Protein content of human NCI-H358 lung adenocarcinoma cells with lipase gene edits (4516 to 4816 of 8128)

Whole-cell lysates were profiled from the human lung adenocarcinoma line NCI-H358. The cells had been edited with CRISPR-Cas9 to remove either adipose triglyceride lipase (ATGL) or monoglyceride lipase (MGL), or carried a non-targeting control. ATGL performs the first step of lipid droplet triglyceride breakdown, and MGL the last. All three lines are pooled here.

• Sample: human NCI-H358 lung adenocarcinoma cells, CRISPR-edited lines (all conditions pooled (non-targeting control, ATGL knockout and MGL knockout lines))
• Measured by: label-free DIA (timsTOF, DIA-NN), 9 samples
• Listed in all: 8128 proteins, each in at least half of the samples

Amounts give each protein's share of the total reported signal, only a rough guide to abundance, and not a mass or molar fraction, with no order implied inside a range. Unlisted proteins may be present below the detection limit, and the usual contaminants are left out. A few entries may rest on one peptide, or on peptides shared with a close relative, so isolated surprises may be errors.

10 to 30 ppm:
• AAGAB – Alpha- and gamma-adaptin-binding protein p34 [Q6PD74]
• ACAP2 – Arf-GAP with coiled-coil, ANK repeat and PH domain-containing protein 2 [Q15057]
• ACBD5 – Acyl-CoA-binding domain-containing protein 5 [Q5T8D3]
• ACSM3 – Acyl-coenzyme A synthetase ACSM3, mitochondrial [Q53FZ2]
• ACSS2 – Acetyl-coenzyme A synthetase, cytoplasmic [Q9NR19]
• ACTR8 – Actin-related protein 8 [Q9H981]
• ADO – 2-aminoethanethiol dioxygenase [Q96SZ5]
• AGPAT5 – 1-acyl-sn-glycerol-3-phosphate acyltransferase epsilon [Q9NUQ2]
• AKAP9 – A-kinase anchor protein 9 [Q99996]
• ALDH16A1 – Aldehyde dehydrogenase family 16 member A1 [Q8IZ83]
• AP4S1 – AP-4 complex subunit sigma-1 [Q9Y587]
• ARHGAP8 – Rho GTPase-activating protein 8 [P85298]
• ARID4B – AT-rich interactive domain-containing protein 4B [Q4LE39]
• ARL2BP – ADP-ribosylation factor-like protein 2-binding protein [Q9Y2Y0]
• ASDURF – ASNSD1 upstream open reading frame protein [L0R819]
• ATP2C1 – Calcium-transporting ATPase type 2C member 1 [P98194]
• ATP6V1D – V-type proton ATPase subunit D [Q9Y5K8]
• ATRN – Attractin [O75882]
• ATXN2 – Ataxin-2 [Q99700]
• B3GNT7 – UDP-GlcNAc:betaGal beta-1,3-N-acetylglucosaminyltransferase 7 [Q8NFL0]
• BAD – Bcl2-associated agonist of cell death [Q92934]
• BDH1 – D-beta-hydroxybutyrate dehydrogenase, mitochondrial [Q02338]
• BIN3 – Bridging integrator 3 [Q9NQY0]
• BLOC1S1 – Biogenesis of lysosome-related organelles complex 1 subunit 1 [P78537]
• BPNT2 – Golgi-resident adenosine 3',5'-bisphosphate 3'-phosphatase [Q9NX62]
• BRD9 – Bromodomain-containing protein 9 [Q9H8M2]
• CAMSAP1 – Calmodulin-regulated spectrin-associated protein 1 [Q5T5Y3]
• CASKIN2 – Caskin-2 [Q8WXE0]
• CASP4 – Caspase-4 [P49662]
• CDC26 – Anaphase-promoting complex subunit CDC26 [Q8NHZ8]
• CDCA5 – Sororin [Q96FF9]
• CDH2 – Cadherin-2 [P19022]
• CDKN2B – Cyclin-dependent kinase 4 inhibitor B [P42772]
• CEP170 – Centrosomal protein of 170 kDa [Q5SW79]
• CEP44 – Centrosomal protein of 44 kDa [Q9C0F1]
• CGB1/CGB3/CGB7/… – Choriogonadotropin subunit beta variant 1 [A6NKQ9]
• CGNL1 – Cingulin-like protein 1 [Q0VF96]
• CHAF1A – Chromatin assembly factor 1 subunit A [Q13111]
• CHCHD4 – Mitochondrial intermembrane space import and assembly protein 40 [Q8N4Q1]
• CHKB – Choline/ethanolamine kinase [Q9Y259]
• CHML – Rab proteins geranylgeranyltransferase component A 2 [P26374]
• CIB1 – Calcium and integrin-binding protein 1 [Q99828]
• CLDN12 – Claudin-12 [P56749]
• CLSTN1 – Calsyntenin-1 [O94985]
• CNIH4 – Protein cornichon homolog 4 [Q9P003]
• CNNM4 – Metal transporter CNNM4 [Q6P4Q7]
• COBLL1 – Cordon-bleu protein-like 1 [Q53SF7]
• COIL – Coilin [P38432]
• CRTC2 – CREB-regulated transcription coactivator 2 [Q53ET0]
• CRYZL1 – Quinone oxidoreductase-like protein 1 [O95825]
• CTCF – Transcriptional repressor CTCF [P49711]
• CTTNBP2NL – CTTNBP2 N-terminal-like protein [Q9P2B4]
• CYB5R4 – Cytochrome b5 reductase 4 [Q7L1T6]
• CYHR1 [Q6ZMK1]
• DAPP1 – Dual adapter for phosphotyrosine and 3-phosphotyrosine and 3-phosphoinositide [Q9UN19]
• DCAF8 – DDB1- and CUL4-associated factor 8 [Q5TAQ9]
• DDHD2 – Triacylglycerol hydrolase DDHD2 [O94830]
• DENND4C – DENN domain-containing protein 4C [Q5VZ89]
• DGKA – Diacylglycerol kinase alpha [P23743]
• DHRS11 – Dehydrogenase/reductase SDR family member 11 [Q6UWP2]
• DHRS4 – Dehydrogenase/reductase SDR family member 4 [Q9BTZ2]
• DHRS7B – Dehydrogenase/reductase SDR family member 7B [Q6IAN0]
• DNMBP – Dynamin-binding protein [Q6XZF7]
• DPH1 – 2-(3-amino-3-carboxypropyl)histidine synthase subunit 1 [Q9BZG8]
• DPYD – Dihydropyrimidine dehydrogenase [NADP(+)] [Q12882]
• DTNA – Dystrobrevin alpha [Q9Y4J8]
• DTX3L – E3 ubiquitin-protein ligase DTX3L [Q8TDB6]
• DYNLT1 – Dynein light chain Tctex-type 1 [P63172]
• EEFSEC – Selenocysteine-specific elongation factor [P57772]
• EIF1AD – Probable RNA-binding protein EIF1AD [Q8N9N8]
• ELP2 – Elongator complex protein 2 [Q6IA86]
• EXT1 – Exostosin-1 [Q16394]
• EZH2 – Histone-lysine N-methyltransferase EZH2 [Q15910]
• FADD – FAS-associated death domain protein [Q13158]
• FAM133B/FAM133A – Protein FAM133B [Q5BKY9]
• FAM210A – Protein FAM210A [Q96ND0]
• FAM76B – Protein FAM76B [Q5HYJ3]
• FANCL – E3 ubiquitin-protein ligase FANCL [Q9NW38]
• FARS2 – Phenylalanine--tRNA ligase, mitochondrial [O95363]
• FBLN1 – Fibulin-1 [P23142]
• FBRSL1 – Fibrosin-1-like protein [Q9HCM7]
• FBXO28 – F-box only protein 28 [Q9NVF7]
• FBXO38 – F-box only protein 38 [Q6PIJ6]
• FECH – Ferrochelatase, mitochondrial [P22830]
• FKBP15 – FK506-binding protein 15 [Q5T1M5]
• FNDC3A – Fibronectin type-III domain-containing protein 3A [Q9Y2H6]
• FNDC3B – Fibronectin type III domain-containing protein 3B [Q53EP0]
• GALNS – N-acetylgalactosamine-6-sulfatase [P34059]
• GALNT6 – Polypeptide N-acetylgalactosaminyltransferase 6 [Q8NCL4]
• GCC1 – GRIP and coiled-coil domain-containing protein 1 [Q96CN9]
• GGA1 – ADP-ribosylation factor-binding protein GGA1 [Q9UJY5]
• GGNBP2 – Gametogenetin-binding protein 2 [Q9H3C7]
• GHDC – GH3 domain-containing protein [Q8N2G8]
• GLTP – Glycolipid transfer protein [Q9NZD2]
• GNAO1 – Guanine nucleotide-binding protein G(o) subunit alpha [P09471]
• GPALPP1 – GPALPP motifs-containing protein 1 [Q8IXQ4]
• GPCPD1 – Glycerophosphocholine phosphodiesterase GPCPD1 [Q9NPB8]
• GPRC5C – G-protein coupled receptor family C group 5 member C [Q9NQ84]
• GSE1 – Genetic suppressor element 1 [Q14687]
• GTPBP2 – GTP-binding protein 2 [Q9BX10]
• HAUS4 – HAUS augmin-like complex subunit 4 [Q9H6D7]
• HEBP1 – Heme-binding protein 1 [Q9NRV9]
• HELZ2 – 3'-5' exoribonuclease HELZ2 [Q9BYK8]
• HKDC1 – Hexokinase HKDC1 [Q2TB90]
• HMMR – Hyaluronan mediated motility receptor [O75330]
• HRAS – GTPase HRas [P01112]
• IBA57 – Iron-sulfur cluster assembly factor IBA57, mitochondrial [Q5T440]
• ICE1 – Little elongation complex subunit 1 [Q9Y2F5]
• IFFO2 – Intermediate filament family orphan 2 [Q5TF58]
• IGF2 – Insulin-like growth factor 2 [P01344]
• IMPACT – Protein IMPACT [Q9P2X3]
• INO80C – INO80 complex subunit C [Q6PI98]
• INPP1 – Inositol polyphosphate 1-phosphatase [P49441]
• INTS4 – Integrator complex subunit 4 [Q96HW7]
• IQCB1 – IQ calmodulin-binding motif-containing protein 1 [Q15051]
• ITFG1 – T-cell immunomodulatory protein [Q8TB96]
• JAG1 – Protein jagged-1 [P78504]
• KDSR – 3-ketodihydrosphingosine reductase [Q06136]
• KIF13B – Kinesin-like protein KIF13B [Q9NQT8]
• KIF5A – Kinesin heavy chain isoform 5A [Q12840]
• KLHDC4 – Kelch domain-containing protein 4 [Q8TBB5]
• KLHL36 – Kelch-like protein 36 [Q8N4N3]
• KRI1 – Protein KRI1 homolog [Q8N9T8]
• KRTCAP2 – Dolichyl-diphosphooligosaccharide--protein glycosyltransferase subunit KCP2 [Q8N6L1]
• LDLRAP1 – Low density lipoprotein receptor adapter protein 1 [Q5SW96]
• LLGL1 – Lethal(2) giant larvae protein homolog 1 [Q15334]
• LRP10 – Low-density lipoprotein receptor-related protein 10 [Q7Z4F1]
• LTN1 – E3 ubiquitin-protein ligase listerin [O94822]
• MAGI3 – Membrane-associated guanylate kinase, WW and PDZ domain-containing protein 3 [Q5TCQ9]
• MAP2K2 – Dual specificity mitogen-activated protein kinase kinase 2 [P36507]
• MCTP2 – Multiple C2 and transmembrane domain-containing protein 2 [Q6DN12]
• MED22 – Mediator of RNA polymerase II transcription subunit 22 [Q15528]
• MED4 – Mediator of RNA polymerase II transcription subunit 4 [Q9NPJ6]
• MEF2D – Myocyte-specific enhancer factor 2D [Q14814]
• MFN2 – Mitofusin-2 [O95140]
• MICALL1 – MICAL-like protein 1 [Q8N3F8]
• MPHOSPH6 – M-phase phosphoprotein 6 [Q99547]
• MRPL51 – Large ribosomal subunit protein mL51 [Q4U2R6]
• MT-ATP8 – ATP synthase F(0) complex subunit 8 [P03928]
• MTERF1 – Transcription termination factor 1, mitochondrial [Q99551]
• MTFR1 – Mitochondrial fission regulator 1 [Q15390]
• NBAS – NBAS subunit of NRZ tethering complex [A2RRP1]
• NBDY – Negative regulator of P-body association [A0A0U1RRE5]
• NCOA2 – Nuclear receptor coactivator 2 [Q15596]
• NCOA3 – Nuclear receptor coactivator 3 [Q9Y6Q9]
• NEDD1 – Protein NEDD1 [Q8NHV4]
• NEMP1 – Nuclear envelope integral membrane protein 1 [O14524]
• NFIB – Nuclear factor 1 B-type [O00712]
• NFIC – Nuclear factor 1 C-type [P08651]
• NOL6 – Nucleolar protein 6 [Q9H6R4]
• NOPCHAP1 – NOP protein chaperone 1 [Q8N5I9]
• NOTCH2 – Neurogenic locus notch homolog protein 2 [Q04721]
• NT5C3A – Cytosolic 5'-nucleotidase 3A [Q9H0P0]
• NT5C3B – 7-methylguanosine phosphate-specific 5'-nucleotidase [Q969T7]
• NTHL1 – Endonuclease III-like protein 1 [P78549]
• NTN1 – Netrin-1 [O95631]
• NUBPL – Iron-sulfur cluster transfer protein NUBPL [Q8TB37]
• NUF2 – Kinetochore protein Nuf2 [Q9BZD4]
• NUMBL – Numb-like protein [Q9Y6R0]
• NUP42 – Nucleoporin NUP42 [O15504]
• NVL – Nuclear valosin-containing protein-like [O15381]
• NXT1 – NTF2-related export protein 1 [Q9UKK6]
• OCRL – Inositol polyphosphate 5-phosphatase OCRL [Q01968]
• OGFOD2 – 2-oxoglutarate and iron-dependent oxygenase domain-containing protein 2 [Q6N063]
• OGFOD3 – 2-oxoglutarate and iron-dependent oxygenase domain-containing protein 3 [Q6PK18]
• ORC5 – Origin recognition complex subunit 5 [O43913]
• OSBPL10 – Oxysterol-binding protein-related protein 10 [Q9BXB5]
• OSBPL5 – Oxysterol-binding protein-related protein 5 [Q9H0X9]
• P3H2 – Prolyl 3-hydroxylase 2 [Q8IVL5]
• PANK4 – 4'-phosphopantetheine phosphatase [Q9NVE7]
• PARD3 – Partitioning defective 3 homolog [Q8TEW0]
• PCGF3 – Polycomb group RING finger protein 3 [Q3KNV8]
• PCYOX1L – Prenylcysteine oxidase 1-like [Q8NBM8]
• PDCD4 – Programmed cell death protein 4 [Q53EL6]
• PDE4DIP – Myomegalin [Q5VU43]
• PHF10 – PHD finger protein 10 [Q8WUB8]
• PHF2 – Lysine-specific demethylase PHF2 [O75151]
• PHF23 – PHD finger protein 23 [Q9BUL5]
• PHF3 – PHD finger protein 3 [Q92576]
• PHLDB1 – Pleckstrin homology-like domain family B member 1 [Q86UU1]
• PHRF1 – PHD and RING finger domain-containing protein 1 [Q9P1Y6]
• PIAS1 – E3 SUMO-protein ligase PIAS1 [O75925]
• PKMYT1 – Membrane-associated tyrosine- and threonine-specific cdc2-inhibitory kinase [Q99640]
• PLP2 – Proteolipid protein 2 [Q04941]
• POLRMT – DNA-directed RNA polymerase, mitochondrial [O00411]
• POP5 – Ribonuclease P/MRP protein subunit POP5 [Q969H6]
• PPAN – Suppressor of SWI4 1 homolog [Q9NQ55]
• PPFIBP1 – Liprin-beta-1 [Q86W92]
• PPIP5K2 – Inositol hexakisphosphate and diphosphoinositol-pentakisphosphate kinase 2 [O43314]
• PPP1R12C – Protein phosphatase 1 regulatory subunit 12C [Q9BZL4]
• PPP1R2 – Protein phosphatase inhibitor 2 [P41236]
• PRMT6 – Protein arginine N-methyltransferase 6 [Q96LA8]
• PRP4K – Serine/threonine-protein kinase PRP4 homolog [Q13523]
• PRTFDC1 – Phosphoribosyltransferase domain-containing protein 1 [Q9NRG1]
• PTCD1 – Pentatricopeptide repeat-containing protein 1, mitochondrial [O75127]
• PUM2 – Pumilio homolog 2 [Q8TB72]
• QSOX2 – Sulfhydryl oxidase 2 [Q6ZRP7]
• R3HCC1 – R3H and coiled-coil domain-containing protein 1 [Q9Y3T6]
• R3HDM1 – R3H domain-containing protein 1 [Q15032]
• RAB30 – Ras-related protein Rab-30 [Q15771]
• RAB31 – Ras-related protein Rab-31 [Q13636]
• RAB43 – Ras-related protein Rab-43 [Q86YS6]
• RAB8B – Ras-related protein Rab-8B [Q92930]
• RABL2A/RABL2B – Rab-like protein 2A [Q9UBK7]
• RECQL5 – ATP-dependent DNA helicase Q5 [O94762]
• RERE – Arginine-glutamic acid dipeptide repeats protein [Q9P2R6]
• RETREG3 – Reticulophagy regulator 3 [Q86VR2]
• RETSAT – All-trans-retinol 13,14-reductase [Q6NUM9]
• RGP1 – RAB6A-GEF complex partner protein 2 [Q92546]
• RIOK3 – Serine/threonine-protein kinase RIO3 [O14730]
• RLIG1 – RNA ligase 1 [Q8N999]
• RMI2 – RecQ-mediated genome instability protein 2 [Q96E14]
• RNASET2 – Ribonuclease T2 [O00584]
• RNF14 – E3 ubiquitin-protein ligase RNF14 [Q9UBS8]
• RNF169 – E3 ubiquitin-protein ligase RNF169 [Q8NCN4]
• ROR1 – Inactive tyrosine-protein kinase transmembrane receptor ROR1 [Q01973]
• RPS19BP1 – Active regulator of SIRT1 [Q86WX3]
• RPTOR – Regulatory-associated protein of mTOR [Q8N122]
• RRP36 – Ribosomal RNA processing protein 36 homolog [Q96EU6]
• SDF2 – Stromal cell-derived factor 2 [Q99470]
• SEC61G – Protein transport protein Sec61 subunit gamma [P60059]
• SERF2 – Small EDRK-rich factor 2 [P84101]
• SETD1A – Histone-lysine N-methyltransferase SETD1A [O15047]
• SGF29 – SAGA-associated factor 29 [Q96ES7]
• SLC12A7 – Solute carrier family 12 member 7 [Q9Y666]
• SLC30A9 – Proton-coupled zinc antiporter SLC30A9, mitochondrial [Q6PML9]
• SLC35F2 – Solute carrier family 35 member F2 [Q8IXU6]
• SLC37A4 – Glucose-6-phosphate exchanger SLC37A4 [O43826]
• SLC67A1 – Solute carrier family 67 member A1 [Q96BI1]
• SMAD4 – Mothers against decapentaplegic homolog 4 [Q13485]
• SMG9 – Nonsense-mediated mRNA decay factor SMG9 [Q9H0W8]
• SMURF2 – E3 ubiquitin-protein ligase SMURF2 [Q9HAU4]
• SNF8 – Vacuolar-sorting protein SNF8 [Q96H20]
• SORL1 – Sortilin-related receptor [Q92673]
• SQLE – Squalene monooxygenase [Q14534]
• SRC – Proto-oncogene tyrosine-protein kinase Src [P12931]
• SRGAP2 – SLIT-ROBO Rho GTPase-activating protein 2 [O75044]
• SRR – Serine racemase [Q9GZT4]
• SSNA1 – Microtubule nucleation factor SSNA1 [O43805]
• STARD3NL – STARD3 N-terminal-like protein [O95772]
• STAT5B – Signal transducer and activator of transcription 5B [P51692]
• STMN2 – Stathmin-2 [Q93045]
• SUGP2 – SURP and G-patch domain-containing protein 2 [Q8IX01]
• SUPV3L1 – ATP-dependent RNA helicase SUPV3L1, mitochondrial [Q8IYB8]
• SYNE2 – Nesprin-2 [Q8WXH0]
• SYNRG – Synergin gamma [Q9UMZ2]
• SZRD1 – SUZ RNA-binding domain-containing [Q7Z422]
• TAF5 – Transcription initiation factor TFIID subunit 5 [Q15542]
• TAOK1 – Serine/threonine-protein kinase TAO1 [Q7L7X3]
• TBC1D1 – TBC1 domain family member 1 [Q86TI0]
• TBC1D13 – TBC1 domain family member 13 [Q9NVG8]
• TBC1D8B – TBC1 domain family member 8B [Q0IIM8]
• TBCEL – Tubulin-specific chaperone cofactor E-like protein [Q5QJ74]
• TCAF1 – TRPM8 channel-associated factor 1 [Q9Y4C2]
• TCF12 – Transcription factor 12 [Q99081]
• TCIRG1 – V-type proton ATPase 116 kDa subunit a 3 [Q13488]
• TEAD1 – Transcriptional enhancer factor TEF-1 [P28347]
• TENT4B – Terminal nucleotidyltransferase 4B [Q8NDF8]
• TGS1 – Trimethylguanosine synthase [Q96RS0]
• THAP11 – THAP domain-containing protein 11 [Q96EK4]
• THEM4 – Acyl-coenzyme A thioesterase THEM4 [Q5T1C6]
• THNSL1 – Threonine synthase-like 1 [Q8IYQ7]
• THTPA – Thiamine-triphosphatase [Q9BU02]
• TIMM17B – Mitochondrial import inner membrane translocase subunit Tim17-B [O60830]
• TIMM21 – Mitochondrial import inner membrane translocase subunit Tim21 [Q9BVV7]
• TMBIM1 – Protein lifeguard 3 [Q969X1]
• TMEM156 – Transmembrane protein 156 [Q8N614]
• TMEM68 – DGAT1/2-independent enzyme synthesizing storage lipids [Q96MH6]
• TMEM87B – Transmembrane protein 87B [Q96K49]
• TNIP1 – TNFAIP3-interacting protein 1 [Q15025]
• TPP1 – Tripeptidyl-peptidase 1 [O14773]
• TRAPPC11 – Trafficking protein particle complex subunit 11 [Q7Z392]
• TRAPPC6B – Trafficking protein particle complex subunit 6B [Q86SZ2]
• TRAPPC9 – Trafficking protein particle complex subunit 9 [Q96Q05]
• TRIM11 – E3 ubiquitin-protein ligase TRIM11 [Q96F44]
• TSSC4 – U5 small nuclear ribonucleoprotein TSSC4 [Q9Y5U2]
• TTC13 – Tetratricopeptide repeat protein 13 [Q8NBP0]
• TXNRD2 – Thioredoxin reductase 2, mitochondrial [Q9NNW7]
• UAP1L1 – UDP-N-acetylhexosamine pyrophosphorylase-like protein 1 [Q3KQV9]
• UBE2G1 – Ubiquitin-conjugating enzyme E2 G1 [P62253]
• UBE2L6 – Ubiquitin/ISG15-conjugating enzyme E2 L6 [O14933]
• UNC93B1 – Protein unc-93 homolog B1 [Q9H1C4]
• USP24 – Ubiquitin carboxyl-terminal hydrolase 24 [Q9UPU5]
• USP3 – Ubiquitin carboxyl-terminal hydrolase 3 [Q9Y6I4]
• USP40 – Ubiquitin carboxyl-terminal hydrolase 40 [Q9NVE5]
• VPS72 – Vacuolar protein sorting-associated protein 72 homolog [Q15906]
• WASH3P/WASH2P – Putative WAS protein family homolog 3 [C4AMC7]
• WDR20 – WD repeat-containing protein 20 [Q8TBZ3]
• WRAP73 – WD repeat-containing protein WRAP73 [Q9P2S5]
• XKR4 – XK-related protein 4 [Q5GH76]
• XPC – DNA repair protein complementing XP-C cells [Q01831]
• XPO6 – Exportin-6 [Q96QU8]
• YIPF6 – Protein YIPF6 [Q96EC8]
• YTHDC2 – 3'-5' RNA helicase YTHDC2 [Q9H6S0]
• ZC3H8 – Zinc finger CCCH domain-containing protein 8 [Q8N5P1]
• ZCCHC3 – Zinc finger CCHC domain-containing protein 3 [Q9NUD5]
• ZFP91 – E3 ubiquitin-protein ligase ZFP91 [Q96JP5]
• ZNF609 – Zinc finger protein 609 [O15014]
• ZNF644 – Zinc finger protein 644 [Q9H582]
• ZNF768 – Zinc finger protein 768 [Q9H5H4]
• ZNF830 – Zinc finger protein 830 [Q96NB3]